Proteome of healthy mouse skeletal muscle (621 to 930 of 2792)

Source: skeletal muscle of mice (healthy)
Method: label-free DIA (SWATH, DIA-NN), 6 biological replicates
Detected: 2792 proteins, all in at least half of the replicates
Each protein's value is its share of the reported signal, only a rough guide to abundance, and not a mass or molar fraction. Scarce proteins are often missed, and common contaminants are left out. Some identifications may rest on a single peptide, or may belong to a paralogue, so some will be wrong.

621. Cops4 COP9 signalosome complex subunit 4	130 ppm
622. Synm Synemin	130 ppm
623. Ube2k Ubiquitin-conjugating enzyme E2 K	130 ppm
624. Ssr1 Translocon-associated protein subunit alpha	130 ppm
625. Map2k6 Dual specificity mitogen-activated protein kinase kinase 6	130 ppm
626. Mvp Major vault protein	130 ppm
627. Adipoq Adiponectin	130 ppm
628. Cltc Clathrin heavy chain 1	130 ppm
629. Ppp1r3a Protein phosphatase 1 regulatory subunit 3A	130 ppm
630. Gpx4 Phospholipid hydroperoxide glutathione peroxidase GPX4	130 ppm
631. Gphn Gephyrin	130 ppm
632. Coq8a Atypical kinase COQ8A, mitochondrial	120 ppm
633. Ppib Peptidyl-prolyl cis-trans isomerase B	120 ppm
634. Yars1 Tyrosine--tRNA ligase, cytoplasmic	120 ppm
635. Adss2 Adenylosuccinate synthetase isozyme 2	120 ppm, found in 5 of 6
636. Psmc2 26S proteasome regulatory subunit 7	120 ppm
637. Flna Filamin-A	120 ppm
638. Smtnl2 Smoothelin-like protein 2	120 ppm
639. Bgn Biglycan	120 ppm
640. Cdh13 Cadherin-13	120 ppm
641. Psmb5 Proteasome subunit beta type-5	120 ppm
642. Rab5c Ras-related protein Rab-5C	120 ppm
643. Prxl2b Prostamide/prostaglandin F synthase	120 ppm
644. Dhrs4 Dehydrogenase/reductase SDR family member 4	120 ppm
645. Psmd4 26S proteasome non-ATPase regulatory subunit 4	120 ppm
646. Rpl18 Large ribosomal subunit protein eL18	120 ppm
647. Tns1 Tensin-1	120 ppm
648. Hmgb1 High mobility group protein B1	120 ppm
649. Phpt1 14 kDa phosphohistidine phosphatase	120 ppm
650. Rpl19 Large ribosomal subunit protein eL19	120 ppm
651. Prune1 Exopolyphosphatase PRUNE1	120 ppm
652. Tst Thiosulfate sulfurtransferase	120 ppm
653. Serpina1b Alpha-1-antitrypsin 1-2	120 ppm
654. Synpo2l Synaptopodin 2-like protein	120 ppm
655. Ywhah 14-3-3 protein eta	120 ppm
656. Fxyd1 Phospholemman	120 ppm
657. Psma3 Proteasome subunit alpha type-3	120 ppm
658. Micos10 MICOS complex subunit Mic10	120 ppm
659. Psmc1 26S proteasome regulatory subunit 4	120 ppm
660. Psmd12 26S proteasome non-ATPase regulatory subunit 12	120 ppm
661. Dnaja2 DnaJ homolog subfamily A member 2	120 ppm
662. Sumo3 Small ubiquitin-related modifier 3	120 ppm
663. Fgg Fibrinogen gamma chain	120 ppm
664. Rab1a Ras-related protein Rab-1A	120 ppm
665. Pitpna Phosphatidylinositol transfer protein alpha isoform	120 ppm
666. Ube2m NEDD8-conjugating enzyme Ubc12	120 ppm
667. Rpl34 Large ribosomal subunit protein eL34	120 ppm
668. Ap2a1 AP-2 complex subunit alpha-1	110 ppm
669. Dnm2 Dynamin-2	110 ppm
670. Cct8 T-complex protein 1 subunit theta	110 ppm
671. Vwa5a von Willebrand factor A domain-containing protein 5A	110 ppm
672. Hnrnpa2b1 Heterogeneous nuclear ribonucleoproteins A2/B1	110 ppm
673. Sgcb Beta-sarcoglycan	110 ppm
674. Hibch 3-hydroxyisobutyryl-CoA hydrolase, mitochondrial	110 ppm
675. Prkaa2 5'-AMP-activated protein kinase catalytic subunit alpha-2	110 ppm
676. Map2k3 Dual specificity mitogen-activated protein kinase kinase 3	110 ppm
677. Kera Keratocan	110 ppm
678. Hnrnpa3 Heterogeneous nuclear ribonucleoprotein A3	110 ppm
679. Eloc Elongin-C	110 ppm
680. Tcap Telethonin	110 ppm
681. Sgcg Gamma-sarcoglycan	110 ppm
682. Eml1 Echinoderm microtubule-associated protein-like 1	110 ppm
683. Mtap S-methyl-5'-thioadenosine phosphorylase	110 ppm
684. Osbp Oxysterol-binding protein 1	110 ppm
685. Kgd4 Alpha-ketoglutarate dehydrogenase component 4	110 ppm
686. Eif4g1 Eukaryotic translation initiation factor 4 gamma 1	110 ppm
687. Pdia3 Protein disulfide-isomerase A3	110 ppm
688. Cacng1 Voltage-dependent calcium channel gamma-1 subunit	110 ppm
689. Aldh1a1 Aldehyde dehydrogenase 1A1	110 ppm
690. Ppp2r2a Serine/threonine-protein phosphatase 2A 55 kDa regulatory subunit B alpha isoform	110 ppm
691. Fhl3 Four and a half LIM domains protein 3	110 ppm
692. Oxsr1 Serine/threonine-protein kinase OSR1	110 ppm
693. Apip Methylthioribulose-1-phosphate dehydratase	110 ppm
694. Aamdc Mth938 domain-containing protein	110 ppm
695. Iars2 Isoleucine--tRNA ligase, mitochondrial	110 ppm
696. Agpat3 1-acyl-sn-glycerol-3-phosphate acyltransferase gamma	110 ppm
697. Fermt2 Fermitin family homolog 2	110 ppm
698. Col6a2 Collagen alpha-2(VI) chain	110 ppm
699. Rpn1 Dolichyl-diphosphooligosaccharide--protein glycosyltransferase subunit 1	110 ppm
700. Gart Trifunctional purine biosynthetic protein adenosine-3	110 ppm
701. Rars1 Arginine--tRNA ligase, cytoplasmic	110 ppm
702. Mlec Malectin	110 ppm
703. Psmb3 Proteasome subunit beta type-3	110 ppm
704. Acad12 Acyl-Coenzyme A dehydrogenase family, member 12	110 ppm
705. Hspb7 Heat shock protein beta-7	110 ppm
706. Glg1 Golgi apparatus protein 1	110 ppm
707. Ddb1 DNA damage-binding protein 1	110 ppm
708. Sgcd Delta-sarcoglycan	110 ppm
709. Rpl35 Large ribosomal subunit protein uL29	100 ppm
710. Ank3 Ankyrin-3	100 ppm
711. Dhrs7b Dehydrogenase/reductase SDR family member 7B	100 ppm
712. Rpl5 Large ribosomal subunit protein uL18	100 ppm
713. Rpn2 Dolichyl-diphosphooligosaccharide--protein glycosyltransferase subunit 2	100 ppm
714. Acp6 Lysophosphatidic acid phosphatase type 6	100 ppm
715. Pcyt1a Choline-phosphate cytidylyltransferase A	100 ppm
716. Psma5 Proteasome subunit alpha type-5	100 ppm
717. Nqo2 Ribosyldihydronicotinamide dehydrogenase [quinone]	100 ppm
718. Hagh Hydroxyacylglutathione hydrolase, mitochondrial	100 ppm
719. Pcca Propionyl-CoA carboxylase alpha chain, mitochondrial	100 ppm
720. Ak4 Adenylate kinase 4, mitochondrial	100 ppm, found in 5 of 6
721. Syngr2 Synaptogyrin-2	100 ppm
722. Txnrd1 Thioredoxin reductase 1, cytoplasmic	100 ppm
723. Acadsb Short/branched chain specific acyl-CoA dehydrogenase, mitochondrial	100 ppm
724. Hmox2 Heme oxygenase 2	100 ppm
725. Fxr1 RNA-binding protein FXR1	100 ppm
726. Fxr2 RNA-binding protein FXR2	100 ppm
727. Rpl18a Large ribosomal subunit protein eL20	100 ppm
728. Dctn2 Dynactin subunit 2	100 ppm
729. Ppp3r1 Calcineurin subunit B type 1	100 ppm
730. Rnf7 RING-box protein 2	100 ppm
731. Art3 Ecto-ADP-ribosyltransferase 3	100 ppm
732. Scrn3 Secernin-3	100 ppm
733. Cavin2 Caveolae-associated protein 2	100 ppm
734. Ubl5 Ubiquitin-like protein 5	99 ppm
735. Cul5 Cullin-5	99 ppm
736. Ube2d1 Ubiquitin-conjugating enzyme E2 D1	99 ppm
737. Tars1 Threonine--tRNA ligase 1, cytoplasmic	99 ppm
738. Atox1 Copper transport protein ATOX1	99 ppm
739. Psma2 Proteasome subunit alpha type-2	98 ppm
740. Mbp Myelin basic protein	98 ppm
741. Mug1 Murinoglobulin-1	98 ppm
742. Sec61b Protein transport protein Sec61 subunit beta	98 ppm
743. Rpl24 Large ribosomal subunit protein eL24	98 ppm
744. Eif3l Eukaryotic translation initiation factor 3 subunit L	97 ppm
745. Pepd Xaa-Pro dipeptidase	97 ppm
746. Atp6v1h V-type proton ATPase subunit H	96 ppm, found in 5 of 6
747. Rad23b UV excision repair protein RAD23 homolog B	96 ppm
748. Gars1 Glycine--tRNA ligase	95 ppm
749. Mettl26 Methyltransferase-like 26	95 ppm
750. Ppa1 Inorganic pyrophosphatase	95 ppm
751. Rpl23 Large ribosomal subunit protein uL14	94 ppm
752. Mypn Myopalladin	94 ppm
753. Ywhab 14-3-3 protein beta/alpha	94 ppm
754. Cse1l Exportin-2	94 ppm
755. Psmd11 26S proteasome non-ATPase regulatory subunit 11	94 ppm
756. Hspa2 Heat shock-related 70 kDa protein 2	94 ppm
757. Krt8 Keratin, type II cytoskeletal 8	93 ppm
758. Mylk Myosin light chain kinase, smooth muscle	93 ppm, found in 3 of 6
759. Map3k20 Mitogen-activated protein kinase kinase kinase 20	93 ppm
760. Hibadh 3-hydroxyisobutyrate dehydrogenase, mitochondrial	93 ppm
761. Ube2o (E3-independent) E2 ubiquitin-conjugating enzyme UBE2O	93 ppm, found in 5 of 6
762. Kpna3 Importin subunit alpha-4	92 ppm
763. Fasn Fatty acid synthase	92 ppm
764. Nudt2 Bis(5'-nucleosyl)-tetraphosphatase [asymmetrical]	91 ppm
765. Cct2 T-complex protein 1 subunit beta	91 ppm
766. Pdk2 [Pyruvate dehydrogenase (acetyl-transferring)] kinase isozyme 2, mitochondrial	91 ppm
767. Dnm1l Dynamin-1-like protein	91 ppm
768. Vps35 Vacuolar protein sorting-associated protein 35	91 ppm
769. Selenot Thioredoxin reductase-like selenoprotein T	91 ppm
770. Nars1 Asparagine--tRNA ligase, cytoplasmic	90 ppm
771. Atic Bifunctional purine biosynthesis protein ATIC	90 ppm
772. Ppp4c Serine/threonine-protein phosphatase 4 catalytic subunit	89 ppm
773. Dtna Dystrobrevin alpha	89 ppm
774. Gps1 COP9 signalosome complex subunit 1	89 ppm
775. Rps24 Small ribosomal subunit protein eS24	89 ppm
776. Rps23 Small ribosomal subunit protein uS12	89 ppm
777. Lta4h Leukotriene A-4 hydrolase	89 ppm
778. Nampt Nicotinamide phosphoribosyltransferase	88 ppm
779. Cmya5 Cardiomyopathy-associated protein 5	88 ppm
780. Psmc3 26S proteasome regulatory subunit 6A	88 ppm
781. Sptan1 Spectrin alpha chain, non-erythrocytic 1	88 ppm
782. H1-5 Histone H1.5	88 ppm
783. Xdh Xanthine dehydrogenase/oxidase	87 ppm
784. Sgca Alpha-sarcoglycan	87 ppm
785. Gstm4 Glutathione S-transferase Mu 4	87 ppm
786. H2az1/H2az2 Histone H2A.Z	87 ppm
787. Itga7 Integrin alpha-7	87 ppm
788. Mtnd5 NADH-ubiquinone oxidoreductase chain 5	87 ppm
789. Rpl3l Large ribosomal subunit protein uL3-like	87 ppm
790. Nsfl1c NSFL1 cofactor p47	86 ppm
791. Arl8a ADP-ribosylation factor-like protein 8A	86 ppm
792. Pigt GPI-anchor transamidase component PIGT	86 ppm
793. Mcu Calcium uniporter protein, mitochondrial	86 ppm
794. Rps10 Small ribosomal subunit protein eS10	86 ppm
795. Psmd6 26S proteasome non-ATPase regulatory subunit 6	86 ppm
796. Actr1a Alpha-centractin	86 ppm
797. Pcbp2 Poly(rC)-binding protein 2	85 ppm
798. Pacsin3 Protein kinase C and casein kinase II substrate protein 3	85 ppm
799. Cbr4 3-oxoacyl-[acyl-carrier-protein] reductase	85 ppm
800. Snx5 Sorting nexin-5	85 ppm
801. Ptms Parathymosin	85 ppm
802. Slc44a2 Choline transporter-like protein 2	85 ppm
803. Ptges3 Prostaglandin E synthase 3	85 ppm
804. Fitm2 Acyl-coenzyme A diphosphatase FITM2	85 ppm
805. Psap Prosaposin	85 ppm
806. Rpl21 Large ribosomal subunit protein eL21	85 ppm
807. Lonp1 Lon protease homolog, mitochondrial	84 ppm
808. Pafah1b1 Platelet-activating factor acetylhydrolase IB subunit beta	84 ppm
809. Sec61a1 Protein transport protein Sec61 subunit alpha isoform 1	84 ppm
810. Nt5c3a Cytosolic 5'-nucleotidase 3A	84 ppm
811. Tmem14c Transmembrane protein 14C	84 ppm
812. Prkar1a cAMP-dependent protein kinase type I-alpha regulatory subunit	84 ppm
813. Ehbp1l1 EH domain-binding protein 1-like protein 1	84 ppm
814. Ppm1a Protein phosphatase 1A	84 ppm
815. Atad1 Outer mitochondrial transmembrane helix translocase	83 ppm
816. Prkag3 5'-AMP-activated protein kinase subunit gamma-3	83 ppm
817. Lman1 Protein ERGIC-53	83 ppm
818. Capn3 Calpain-3	83 ppm
819. Glrx Glutaredoxin-1	83 ppm
820. Endog Endonuclease G, mitochondrial	83 ppm
821. Aifm1 Apoptosis-inducing factor 1, mitochondrial	83 ppm
822. Cap2 Adenylyl cyclase-associated protein 2	83 ppm
823. Larp1 La-related protein 1	82 ppm
824. Lap3 Cytosol aminopeptidase	82 ppm
825. Cnbp CCHC-type zinc finger nucleic acid binding protein	82 ppm
826. Dusp23 Dual specificity protein phosphatase 23	82 ppm
827. Btf3l4 Transcription factor BTF3 homolog 4	82 ppm
828. Ktn1 Kinectin	82 ppm
829. Dpt Dermatopontin	82 ppm
830. Sars1 Serine--tRNA ligase, cytoplasmic	82 ppm
831. Ano10 Anoctamin-10	82 ppm
832. Dusp3 Dual specificity protein phosphatase 3	82 ppm
833. Txlnb Beta-taxilin	82 ppm
834. Hdgf Hepatoma-derived growth factor	81 ppm
835. Idh1 Isocitrate dehydrogenase [NADP] cytoplasmic	81 ppm
836. Adh1 Alcohol dehydrogenase 1	81 ppm
837. Ptpn11 Tyrosine-protein phosphatase non-receptor type 11	81 ppm
838. Prps2 Ribose-phosphate pyrophosphokinase 2	81 ppm
839. Prkar2a cAMP-dependent protein kinase type II-alpha regulatory subunit	81 ppm
840. Grpel1 GrpE protein homolog 1, mitochondrial	81 ppm
841. Prkar2b cAMP-dependent protein kinase type II-beta regulatory subunit	81 ppm
842. Gcdh Glutaryl-CoA dehydrogenase, mitochondrial	81 ppm
843. Cct5 T-complex protein 1 subunit epsilon	81 ppm
844. Arl8b ADP-ribosylation factor-like protein 8B	80 ppm
845. Mup18/Mup6/Mup11 Major urinary protein 18	80 ppm
846. Pgd 6-phosphogluconate dehydrogenase, decarboxylating	80 ppm
847. Tgfbi Transforming growth factor-beta-induced protein ig-h3	80 ppm
848. Dst Dystonin	80 ppm
849. Mat2a S-adenosylmethionine synthase isoform type-2	80 ppm
850. Ccdc43 Coiled-coil domain-containing protein 43	80 ppm, found in 5 of 6
851. Anp32a Acidic leucine-rich nuclear phosphoprotein 32 family member A	79 ppm
852. Mccc2 Methylcrotonoyl-CoA carboxylase beta chain, mitochondrial	79 ppm
853. Cct3 T-complex protein 1 subunit gamma	79 ppm
854. Pnpo Pyridoxine-5'-phosphate oxidase	79 ppm
855. Ipo5 Importin-5	79 ppm
856. Dag1 Dystroglycan 1	79 ppm
857. Scn4b Sodium channel regulatory subunit beta-4	79 ppm, found in 5 of 6
858. Ddost Dolichyl-diphosphooligosaccharide--protein glycosyltransferase 48 kDa subunit	79 ppm
859. Cbr2 Carbonyl reductase [NADPH] 2	79 ppm
860. Nid1 Nidogen-1	79 ppm
861. Tapt1 Transmembrane anterior posterior transformation protein 1	79 ppm
862. Cyb5r3 NADH-cytochrome b5 reductase 3	79 ppm
863. Pccb Propionyl-CoA carboxylase beta chain, mitochondrial	79 ppm
864. mt-Nd2 NADH-ubiquinone oxidoreductase chain 2	79 ppm
865. Gdi1 Rab GDP dissociation inhibitor alpha	78 ppm
866. Fech Ferrochelatase, mitochondrial	78 ppm
867. Dnpep Aspartyl aminopeptidase	78 ppm
868. Lman2 Vesicular integral-membrane protein VIP36	78 ppm
869. Apeh Acylamino-acid-releasing enzyme	78 ppm
870. Ech1 Delta(3,5)-Delta(2,4)-dienoyl-CoA isomerase, mitochondrial	78 ppm
871. Ephx1 Epoxide hydrolase 1	78 ppm
872. Me2 NAD-dependent malic enzyme, mitochondrial	78 ppm, found in 5 of 6
873. Atp1a1 Sodium/potassium-transporting ATPase subunit alpha-1	78 ppm
874. Lancl1 Glutathione S-transferase LANCL1	78 ppm
875. Mpst 3-mercaptopyruvate sulfurtransferase	77 ppm
876. Myo18a Unconventional myosin-XVIIIa	77 ppm
877. Acad8 Isobutyryl-CoA dehydrogenase, mitochondrial	77 ppm
878. Eif3b Eukaryotic translation initiation factor 3 subunit B	77 ppm
879. Acsl3 Fatty acid CoA ligase Acsl3	77 ppm
880. Serbp1 SERPINE1 mRNA-binding protein 1	77 ppm
881. Abce1 ATP-binding cassette sub-family E member 1	77 ppm
882. Rps27 Small ribosomal subunit protein eS27	76 ppm
883. Uchl3 Ubiquitin carboxyl-terminal hydrolase isozyme L3	76 ppm
884. Esyt1 Extended synaptotagmin-1	76 ppm
885. Scn4a Sodium channel protein type 4 subunit alpha	76 ppm
886. Camk2d Calcium/calmodulin-dependent protein kinase type II subunit delta	76 ppm
887. Sspn Sarcospan	76 ppm
888. H1-3 Histone H1.3	76 ppm
889. Calu Calumenin	76 ppm
890. Cd9 CD9 antigen	76 ppm
891. Ppp1r12b Protein phosphatase 1 regulatory subunit 12B	75 ppm
892. Aco1 Cytoplasmic aconitate hydratase	75 ppm
893. Msrb3 Methionine-R-sulfoxide reductase B3, mitochondrial	75 ppm
894. Fbxo40 F-box only protein 40	75 ppm
895. Eif4h Eukaryotic translation initiation factor 4H	75 ppm
896. Sec22b Vesicle-trafficking protein SEC22b	75 ppm
897. Cfd Complement factor D	75 ppm
898. Ddt D-dopachrome decarboxylase	75 ppm
899. Pura Transcriptional activator protein Pur-alpha	75 ppm
900. Aimp1 Aminoacyl tRNA synthase complex-interacting multifunctional protein 1	75 ppm
901. Sbds Ribosome maturation protein SBDS	75 ppm
902. Mri1 Methylthioribose-1-phosphate isomerase	74 ppm
903. Bag3 BAG family molecular chaperone regulator 3	74 ppm
904. Canx Calnexin	74 ppm
905. Tmed9 Transmembrane emp24 domain-containing protein 9	74 ppm
906. Tmt1a Methyltransferase like 7A1	74 ppm
907. Psmc5 26S proteasome regulatory subunit 8	74 ppm
908. Mrps30 Large ribosomal subunit protein mL65	74 ppm
909. Myadm Myeloid-associated differentiation marker	74 ppm
910. Psmc4 26S proteasome regulatory subunit 6B	74 ppm
911. Lrrc20 Leucine-rich repeat-containing protein 20	74 ppm
912. Fhod1 FH1/FH2 domain-containing protein 1	73 ppm
913. Rabggtb Geranylgeranyl transferase type-2 subunit beta	73 ppm
914. Sacm1l Phosphatidylinositol-3-phosphatase SAC1	73 ppm
915. Mapk3 Mitogen-activated protein kinase 3	73 ppm
916. Cluh Clustered mitochondria protein homolog	73 ppm
917. Lmnb1 Lamin-B1	73 ppm
918. Actn2 Alpha-actinin-2	73 ppm
919. Psmd13 26S proteasome non-ATPase regulatory subunit 13	73 ppm
920. Cdc42 Cell division control protein 42 homolog	73 ppm
921. Hnrnpk Heterogeneous nuclear ribonucleoprotein K	73 ppm
922. Paics Bifunctional phosphoribosylaminoimidazole carboxylase/phosphoribosylaminoimidazole succinocarboxamide synthetase	72 ppm
923. Ide Insulin-degrading enzyme	72 ppm
924. Usp14 Ubiquitin carboxyl-terminal hydrolase 14	72 ppm
925. Cndp2 Cytosolic non-specific dipeptidase	72 ppm
926. Cops2 COP9 signalosome complex subunit 2	72 ppm
927. Hspa4 Heat shock 70 kDa protein 4	72 ppm
928. Stbd1 Starch-binding domain-containing protein 1	72 ppm
929. Cct7 T-complex protein 1 subunit eta	71 ppm
930. mt-Nd3 NADH-ubiquinone oxidoreductase chain 3	71 ppm